== VIGLN – Vigilin, Salmo salar ==

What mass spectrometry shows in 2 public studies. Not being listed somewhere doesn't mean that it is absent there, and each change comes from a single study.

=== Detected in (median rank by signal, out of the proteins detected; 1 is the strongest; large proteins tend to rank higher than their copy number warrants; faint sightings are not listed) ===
  pituitary gland [#650 of 9400 (1 study)]
  telencephalon [#1500 of 9700 (1 study)]
  skin mucus [#460 of 860 (1 study)]
  medulla oblongata [#1500 of 9100 (1 study)]
  cerebellum [#1800 of 9300 (1 study)]
  optic tectum [#1900 of 9400 (1 study)]